**hemB Delta-aminolevulinic acid dehydratase in Helicobacter pylori**

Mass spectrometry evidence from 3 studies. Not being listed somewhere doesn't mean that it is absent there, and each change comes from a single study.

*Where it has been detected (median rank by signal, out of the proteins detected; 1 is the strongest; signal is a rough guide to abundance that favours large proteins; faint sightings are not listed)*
- cultured cells  rank 450 of 1100 (3 studies, 430 to 1600)

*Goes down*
- trypsin shaving vs no trypsin, 10 min, unfixed cells, in shaving supernatant of live Helicobacter pylori strain J99 cells: 1.7x (n=4)
- trypsin shaving vs no trypsin, 20 min, unfixed cells, in shaving supernatant of live Helicobacter pylori strain J99 cells: 1.5x (n=4)
- trypsin shaving vs no trypsin, 30 min, unfixed cells, in shaving supernatant of live Helicobacter pylori strain J99 cells: 1.9x (n=4)